== Cationic metabolites in feces of healthy adults on an unrestricted diet (CE-TOFMS, positive mode) ==

Healthy adults collected and froze their own stool during a study phase with no dietary restriction, though medicines and supplements were not allowed. Freeze-dried feces were extracted with methanol, chloroform and water. Charged small molecules were then measured by capillary electrophoresis time-of-flight mass spectrometry in positive mode, which captures amino acids, amines and nucleobases.

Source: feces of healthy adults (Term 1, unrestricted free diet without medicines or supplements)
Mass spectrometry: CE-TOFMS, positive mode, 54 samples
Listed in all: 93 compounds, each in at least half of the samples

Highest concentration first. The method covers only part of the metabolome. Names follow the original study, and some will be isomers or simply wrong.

rank	compound	detected in
1	Glutamic acid	54/54
2	5-Aminopentanoic acid	54/54
3	Alanine	54/54
4	Lysine	54/54
5	Aspartic acid	54/54
6	Taurine	47/54
7	Valine	54/54
8	Glycine	54/54
9	Putrescine	53/54
10	Leucine	54/54
11	Cadaverine	54/54
12	Phenylalanine	54/54
13	Allantoin	53/54
14	Histidine	54/54
15	Isoleucine	54/54
16	Proline	54/54
17	Creatine	51/54
18	Threonine	54/54
19	gamma-Butyrobetaine	54/54
20	beta-Alanine	54/54
21	GABA	54/54
22	Arginine	54/54
23	Tyrosine	54/54
24	Urea	53/54
25	Citrulline	54/54
26	N-Acetylputrescine	51/54
27	Uridine	53/54
28	Ornithine	54/54
29	Serine	54/54
30	Creatinine	46/54
31	Glutamine	54/54
32	Ala-Ala	54/54
33	Thymidine	53/54
34	N-Acetylglucosamine	53/54
35	Pipecolic acid	54/54
36	N6,N6,N6-Trimethyllysine	50/54
37	Xanthine	31/54
38	Uracil	36/54
39	Methionine	54/54
40	5-Hydroxylysine	53/54
41	Choline	54/54
42	5-Oxoproline	52/54
43	Inosine	49/54
44	1-Amino-2-propanol	50/54
45	Hypoxanthine	52/54
46	Tryptophan	54/54
47	Indole-3-acetamide	53/54
48	Spermidine	54/54
49	Gly-Leu	54/54
50	3-Aminoisobutyric acid	50/54
51	Homoserine	54/54
52	3-Methylhistidine	54/54
53	Histamine	54/54
54	N-Acetylornithine	53/54
55	Asparagine	48/54
56	7-Methylguanine	54/54
57	Hydroxyproline	54/54
58	Deoxyguanosine	49/54
59	S-Adenosylmethionine	50/54
60	Guanine	54/54
61	N1,N8-Diacetylspermidine	54/54
62	2-Aminoadipic acid	54/54
63	Carnitine	54/54
64	N-Acetylhistamine	52/54
65	Guanidoacetic acid	40/54
66	Proline betaine	51/54
67	Carnosine	47/54
68	Adenosine	53/54
69	N-Acetylhistidine	52/54
70	N6-Acetyllysine	53/54
71	N-Acetylvaline	43/54
72	ADMA	49/54
73	Adenine	54/54
74	SDMA	49/54
75	Thiamine	41/54
76	Guanosine	47/54
77	Gly-Gly	31/54
78	Cytidine	43/54
79	Pyridoxamine	53/54
80	4-Guanidinobutanoic acid	46/54
81	N1,N12-Diacetylspermine	49/54
82	Imidazoleacetic acid	47/54
83	Pyridoxal	47/54
84	N-Methylalanine	43/54
85	Agmatine	48/54
86	Guanidinosuccinic acid	42/54
87	5-Aminolevulinic acid	43/54
88	N-Methylglutamic acid	37/54
89	Cytosine	42/54
90	1-Aminocyclopropanecarboxylic acid	27/54
91	Pyridoxine	41/54
92	5'-Methylthioadenosine	44/54
93	Tryptamine	31/54

Free amino acids lead the list, with glutamate, alanine, lysine and aspartate highest. Microbial fermentation products are prominent alongside them: 5-aminopentanoic acid from lysine or proline breakdown, and the diamines putrescine and cadaverine. Taurine, which gut bacteria release from taurine-conjugated bile acids, is also high.